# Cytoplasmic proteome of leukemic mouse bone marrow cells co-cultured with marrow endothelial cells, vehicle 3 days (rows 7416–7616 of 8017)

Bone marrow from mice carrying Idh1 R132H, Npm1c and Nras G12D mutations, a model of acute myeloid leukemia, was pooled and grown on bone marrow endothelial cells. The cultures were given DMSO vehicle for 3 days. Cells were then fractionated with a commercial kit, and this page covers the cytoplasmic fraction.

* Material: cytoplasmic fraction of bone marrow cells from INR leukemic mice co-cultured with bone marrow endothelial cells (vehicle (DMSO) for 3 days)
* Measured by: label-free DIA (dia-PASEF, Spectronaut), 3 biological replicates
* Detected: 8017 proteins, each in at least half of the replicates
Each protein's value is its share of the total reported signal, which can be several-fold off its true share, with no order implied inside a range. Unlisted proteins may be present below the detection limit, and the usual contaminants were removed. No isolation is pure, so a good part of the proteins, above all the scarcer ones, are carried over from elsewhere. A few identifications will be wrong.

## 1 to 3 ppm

| gene name | protein | annotated in |
| --- | --- | --- |
| Abca3 | Phospholipid-transporting ATPase ABCA3 | endosome and multivesicular body membrane |
| Abcd2 | ATP-binding cassette sub-family D member 2 | peroxisome |
| Abtb2 | Ankyrin repeat and BTB/POZ domain-containing protein 2 |  |
| Acbd5 | Acyl-CoA-binding domain-containing protein 5 | peroxisome |
| Add2 | Beta-adducin | cytoplasm and cytoskeleton |
| Ahi1 | Jouberin | cytoplasm and cytoskeleton |
| Akap7 | A-kinase anchor protein 7 isoform gamma | nucleus and cytoplasm |
| Alkbh2 | DNA oxidative demethylase ALKBH2 | nucleus and nucleolus |
| Als2cl | ALS2 C-terminal-like protein | cytoplasm |
| Apbb1 | Amyloid beta precursor protein binding family B member 1 | cell membrane and cytoplasm |
| Arhgef28 | Rho guanine nucleotide exchange factor 28 | cytoplasm and cell membrane |
| Armc10 | Armadillo repeat-containing protein 10 | endoplasmic reticulum and mitochondrion |
| Atat1 | Alpha-tubulin N-acetyltransferase 1 | cytoplasm and membrane |
| Atg4d | Cysteine protease ATG4D | cytoplasm and mitochondrion |
| Atxn1 | Ataxin-1 | cytoplasm and nucleus |
| B3galt6 | Beta-1,3-galactosyltransferase 6 | Golgi |
| B3glct | Beta-1,3-glucosyltransferase | endoplasmic reticulum |
| B3gnt8 | UDP-GlcNAc:betaGal beta-1,3-N-acetylglucosaminyltransferase 8 | Golgi |
| B4galt7 | Beta-1,4-galactosyltransferase 7 | Golgi |
| B4gat1 | Beta-1,4-glucuronyltransferase 1 | Golgi |
| Bace2 | Beta-secretase 2 | cell membrane and Golgi |
| Bcs1l | Mitochondrial chaperone BCS1 | mitochondrion |
| Bgn | Biglycan | secreted and extracellular space |
| Brd1 | Bromodomain-containing protein 1 | nucleus and chromosome |
| C2cd2l | Phospholipid transfer protein C2CD2L | endoplasmic reticulum and cell membrane |
| Casp12 | Caspase-12 |  |
| Ccnt2 | Cyclin-T2 | cytoplasm and perinuclear region |
| Cdk2ap1 | Cyclin-dependent kinase 2-associated protein 1 | nucleus and chromosome |
| Cenpc | Centromere protein C | nucleus and chromosome |
| Cers4 | Ceramide synthase 4 | endoplasmic reticulum |
| Clcn7 | H(+)/Cl(-) exchange transporter 7 | lysosome |
| Clec5a | C-type lectin domain family 5 member A | cell membrane |
| Cluap1 | Clusterin-associated protein 1 | cell projection and cilium |
| Coa6 | Cytochrome c oxidase assembly factor 6 homolog | mitochondrion |
| Col8a1 | Collagen alpha-1(VIII) chain | secreted and extracellular space |
| Coq5 | 2-methoxy-6-polyprenyl-1,4-benzoquinol methylase, mitochondrial | mitochondrion |
| Cox10 | Protoheme IX farnesyltransferase, mitochondrial | mitochondrion |
| Cxcr4 | C-X-C chemokine receptor type 4 | cell membrane and cell junction |
| Dhx33 | ATP-dependent RNA helicase DHX33 | nucleus and nucleolus |
| Dolpp1 | Dolichyldiphosphatase 1 | endoplasmic reticulum |
| Dusp11 | RNA/RNP complex-1-interacting phosphatase | nucleus |
| Dusp19 | Dual specificity protein phosphatase 19 |  |
| E2f6 | Transcription factor E2F6 | nucleus |
| Edem1 | ER degradation-enhancing alpha-mannosidase-like protein 1 | endoplasmic reticulum |
| Ednrb | Endothelin receptor type B | cell membrane |
| Eepd1 | Endonuclease/exonuclease/phosphatase family domain-containing protein 1 |  |
| Efcab11 | EF-hand calcium-binding domain-containing protein 11 |  |
| Ets2 | Protein C-ets-2 | nucleus |
| Evi2a | Protein EVI2A | membrane |
| Exo1 | Exonuclease 1 | nucleus |
| Fancb | Fanconi anemia group B protein homolog | nucleus |
| Fancl | E3 ubiquitin-protein ligase FANCL | cytoplasm and nucleus |
| Fas | Tumor necrosis factor receptor superfamily member 6 | cell membrane and membrane raft |
| Fastkd1 | FAST kinase domain-containing protein 1, mitochondrial | mitochondrion |
| Fbxo31 | F-box only protein 31 | cytoplasm and cytoskeleton |
| Fcgr4 | Low affinity immunoglobulin gamma Fc region receptor III-A | cell membrane |
| Fitm2 | Acyl-coenzyme A diphosphatase FITM2 | endoplasmic reticulum |
| Flt3 | Receptor-type tyrosine-protein kinase FLT3 | membrane and endoplasmic reticulum |
| Frmd6 | FERM domain-containing protein 6 | cytoplasm and cell membrane |
| Fsaf1 | 40S small subunit processome assembly factor 1 | chromosome and nucleus |
| Fstl1 | Follistatin-related protein 1 | secreted |
| Glce | D-glucuronyl C5-epimerase | Golgi |
| Gnptab | N-acetylglucosamine-1-phosphotransferase subunits alpha/beta | Golgi |
| Golm1 | Golgi membrane protein 1 | Golgi |
| Gpr180 | Integral membrane protein GPR180 | membrane |
| Gprc5a | Retinoic acid-induced protein 3 | cell membrane |
| Gstm6 | Glutathione S-transferase Mu 6 | cytoplasm |
| Guf1 | Translation factor Guf1, mitochondrial | mitochondrion |
| Hba | Hemoglobin subunit alpha |  |
| Hmbox1 | Homeobox-containing protein 1 | nucleus and cytoplasm |
| Hvcn1 | Voltage-gated hydrogen channel 1 | cell membrane and apical cell membrane |
| Icmt | Protein-S-isoprenylcysteine O-methyltransferase | endoplasmic reticulum |
| Igsf6 | Immunoglobulin superfamily member 6 | membrane |
| Il18 | Interleukin-18 | cytoplasm and secreted |
| Il3ra | Interleukin-3 receptor subunit alpha | cell membrane and endomembrane system |
| Il4i1 | L-amino-acid oxidase | secreted and cytoplasmic vesicle |
| Il4r | Interleukin-4 receptor subunit alpha | cell membrane and secreted |
| Inpp5a | Inositol polyphosphate-5-phosphatase A | cell membrane and cell projection |
| Isca1 | Iron-sulfur cluster assembly 1 homolog, mitochondrial | mitochondrion |
| Itprip | Inositol 1,4,5-trisphosphate receptor-interacting protein | cell membrane and nucleus |
| Ivl | Involucrin | cytoplasm |
| Katnip | Katanin-interacting protein | cytoplasm and cytoskeleton |
| Klhl18 | Kelch-like protein 18 |  |
| L2hgdh | L-2-hydroxyglutarate dehydrogenase, mitochondrial | mitochondrion |
| Lamb2 | Laminin subunit beta-2 | secreted and extracellular space |
| Lix1l | LIX1-like protein |  |
| Lpcat2 | Lysophosphatidylcholine acyltransferase 2 | endoplasmic reticulum and Golgi |
| Lpcat4 | Lysophospholipid acyltransferase LPCAT4 | endoplasmic reticulum |
| Lrch2 | Leucine-rich repeat and calponin homology domain-containing protein 2 |  |
| Lyrm9 | LYR motif-containing protein 9 |  |
| Magee1 | Melanoma-associated antigen E1 | cytoplasm and perinuclear region |
| Map1lc3a | Microtubule-associated protein 1 light chain 3 alpha | endomembrane system and cytoplasmic vesicle |
| Mblac2 | Acyl-coenzyme A thioesterase MBLAC2 | endoplasmic reticulum and cell membrane |
| Mbnl2 | Muscleblind-like protein 2 | nucleus and cytoplasm |
| Mga | MAX gene-associated protein | nucleus |
| Mgat4a | Alpha-1,3-mannosyl-glycoprotein 4-beta-N-acetylglucosaminyltransferase A | Golgi and secreted |
| Mia3 | Transport and Golgi organization protein 1 homolog | endoplasmic reticulum |
| Mrpl14 | Large ribosomal subunit protein uL14m | mitochondrion |
| Mrpl30 | Large ribosomal subunit protein uL30m | mitochondrion |
| Mrpl35 | Large ribosomal subunit protein bL35m | mitochondrion |
| Mrpl53 | Large ribosomal subunit protein mL53 | mitochondrion |
| Mrps18b | Small ribosomal subunit protein mS40 | mitochondrion |
| Mrps9 | Small ribosomal subunit protein uS9m | mitochondrion |
| Mtus1 | Microtubule-associated tumor suppressor 1 homolog | mitochondrion and Golgi |
| Myo10 | Unconventional myosin-X | cytoplasm and cytosol |
| Naprt | Nicotinate phosphoribosyltransferase | cytoplasm and cytosol |
| Ndc1 | Nucleoporin NDC1 | nucleus and nuclear pore complex |
| Ndufa5 | NADH dehydrogenase [ubiquinone] 1 alpha subcomplex subunit 5 | mitochondrion |
| Ndufb3 | NADH dehydrogenase [ubiquinone] 1 beta subcomplex subunit 3 | mitochondrion |
| Ndufs5 | NADH dehydrogenase [ubiquinone] iron-sulfur protein 5 | mitochondrion |
| Nme6 | Nucleoside diphosphate kinase 6 |  |
| Nol4l | Nucleolar protein 4-like |  |
| Nol8 | Nucleolar protein 8 | nucleus and nucleolus |
| Notch1 | Neurogenic locus notch homolog protein 1 | cell membrane and late endosome membrane |
| Nptx1 | Neuronal pentraxin-1 | secreted and cytoplasmic vesicle |
| Nubpl | Iron-sulfur cluster transfer protein NUBPL | mitochondrion |
| Nup35 | Nucleoporin NUP35 | nucleus and nuclear pore complex |
| Opa3 | Optic atrophy 3 protein homolog | mitochondrion |
| Oplah | 5-oxoprolinase | cytoplasm and cytosol |
| Orc1 | Origin recognition complex subunit 1 | nucleus |
| P3h3 | Prolyl 3-hydroxylase 3 | endoplasmic reticulum |
| Pde9a | High affinity cGMP-specific 3',5'-cyclic phosphodiesterase 9A | cell projection and ruffle membrane |
| Pdlim4 | PDZ and LIM domain protein 4 | cytoplasm and cytoskeleton |
| Pdp1 | [Pyruvate dehydrogenase [acetyl-transferring]]-phosphatase 1, mitochondrial | mitochondrion |
| Pdss2 | All trans-polyprenyl-diphosphate synthase PDSS2 | mitochondrion |
| Pik3ip1 | Phosphoinositide-3-kinase-interacting protein 1 | cell membrane |
| Pitpnm2 | Membrane-associated phosphatidylinositol transfer protein 2 | endomembrane system and cytoplasm |
| Pknox1 | Homeobox protein PKNOX1 | nucleus |
| Plpp2 | Phospholipid phosphatase 2 | membrane and cell membrane |
| Pltp | Phospholipid transfer protein | secreted and nucleus |
| Ppp1r3b | Protein phosphatase 1 regulatory subunit 3B |  |
| Prodh | Proline dehydrogenase 1, mitochondrial | mitochondrion |
| Prxl2c | Peroxiredoxin-like 2C |  |
| Psen2 | Presenilin-2 | endoplasmic reticulum and Golgi |
| Ptprf | Receptor-type tyrosine-protein phosphatase F | membrane |
| Pwwp2b | PWWP domain-containing protein 2B | nucleus |
| Rab2b | Ras-related protein Rab-2B | cell membrane and endoplasmic reticulum |
| Rabgap1l | Rab GTPase-activating protein 1-like | early endosome and Golgi |
| Ralgps2 | Ras-specific guanine nucleotide-releasing factor RalGPS2 | cytoplasm and cell membrane |
| Rapgef5 | Rap guanine nucleotide exchange factor 5 | nucleus |
| Rdh12 | Retinol dehydrogenase 12 |  |
| Rfesd | Rieske domain-containing protein |  |
| Rgl3 | Ral guanine nucleotide dissociation stimulator-like 3 |  |
| Rrp8 | Ribosomal RNA-processing protein 8 | nucleus and nucleolus |
| Rusc1 | AP-4 complex accessory subunit RUSC1 | cytoplasm and nucleus |
| Rwdd2a | RWD domain-containing protein 2A |  |
| Satb1 | DNA-binding protein SATB1 | nucleus and pml body |
| Sdhd | Succinate dehydrogenase [ubiquinone] cytochrome b small subunit, mitochondrial | mitochondrion |
| Selenoi | Ethanolaminephosphotransferase 1 | endoplasmic reticulum |
| Selenon | Selenoprotein N | endoplasmic reticulum |
| Senp5 | Sentrin-specific protease 5 | nucleus and nucleolus |
| She | SH2 domain-containing adapter protein E |  |
| Slc15a4 | Solute carrier family 15 member 4 | lysosome and endosome membrane |
| Slc25a51 | Mitochondrial nicotinamide adenine dinucleotide transporter SLC25A51 | mitochondrion |
| Slc26a2 | Sulfate transporter | cell membrane and apical cell membrane |
| Slc29a3 | Equilibrative nucleoside transporter 3 | lysosome and late endosome membrane |
| Slc36a1 | Proton-coupled amino acid transporter 1 | cell membrane and apical cell membrane |
| Slc7a6 | Y+L amino acid transporter 2 | cell membrane |
| Slf1 | SMC5-SMC6 complex localization factor protein 1 | nucleus and cytoplasm |
| Snrnp48 | U11/U12 small nuclear ribonucleoprotein 48 kDa protein | nucleus |
| Sorbs1 | Sorbin and SH3 domain-containing protein 1 | cell junction and adherens junction |
| Sp1 | Transcription factor Sp1 | nucleus and cytoplasm |
| Spata2 | Spermatogenesis-associated protein 2 | cytoplasm and nucleus |
| Sppl2b | Signal peptide peptidase-like 2B | cell membrane and Golgi |
| Sun1 | SUN domain-containing protein 1 | nucleus and cytoplasmic vesicle |
| Tapbpl | Tapasin-related protein | cell membrane and endoplasmic reticulum |
| Tbccd1 | TBCC domain-containing protein 1 | cytoplasm and cytoskeleton |
| Tedc2 | Tubulin epsilon and delta complex protein 2 | cell projection and cilium |
| Terf2ip | Telomeric repeat-binding factor 2-interacting protein 1 | nucleus and cytoplasm |
| Timmdc1 | Complex I assembly factor TIMMDC1, mitochondrial | mitochondrion |
| Tlr4 | Toll-like receptor 4 | cell membrane and early endosome |
| Tmbim1 | Protein lifeguard 3 | membrane and lysosome |
| Tmem131 | Transmembrane protein 131 | membrane |
| Tmem14c | Transmembrane protein 14C | mitochondrion |
| Tmem192 | Transmembrane protein 192 | lysosome and late endosome |
| Tmem222 | Transmembrane protein 222 | membrane and cell projection |
| Tmem70 | Transmembrane protein 70, mitochondrial | mitochondrion |
| Tmem94 | Transmembrane protein 94 | endoplasmic reticulum |
| Tnfaip1 | BTB/POZ domain-containing adapter for CUL3-mediated RhoA degradation protein 2 | cytoplasm and nucleus |
| Tnik | Traf2 and NCK-interacting protein kinase | nucleus and cytoplasm |
| Tnk2 | Activated CDC42 kinase 1 | cell membrane and nucleus |
| Tor2a | Torsin-2A | endoplasmic reticulum |
| Tor4a | Torsin-4A | membrane |
| Trim23 | E3 ubiquitin-protein ligase TRIM23 | cytoplasm and endomembrane system |
| Trip6 | Thyroid receptor-interacting protein 6 | cytoplasm and cytoskeleton |
| Troap | Tastin | cytoplasm |
| Tspan15 | Tetraspanin-15 | cell membrane and late endosome membrane |
| Ttc19 | Tetratricopeptide repeat protein 19, mitochondrial | mitochondrion |
| Ttf1 | Transcription termination factor 1 | nucleus and nucleolus |
| Tulp4 | Tubby-related protein 4 | cytoplasm |
| Txndc11 | Thioredoxin domain-containing protein 11 | endoplasmic reticulum |
| Txndc16 | Thioredoxin domain-containing protein 16 | secreted and endoplasmic reticulum |
| Tyw1 | S-adenosyl-L-methionine-dependent tRNA 4-demethylwyosine synthase TYW1 |  |
| Wdr19 | WD repeat-containing protein 19 | cell projection and cilium |
| Yars2 | Tyrosine--tRNA ligase, mitochondrial | mitochondrion |
| Zc3h6 | Zinc finger CCCH domain-containing protein 6 |  |
| Zfhx3 | Zinc finger homeobox protein 3 | nucleus and cytoplasm |
| Zfp646 | Zinc finger protein 646 |  |
| Zfyve27 | Protrudin | recycling endosome membrane and endoplasmic reticulum |
| Zgrf1 | 5'-3' DNA helicase ZGRF1 | nucleus |
| Znf629 | Zinc finger protein 629 | nucleus |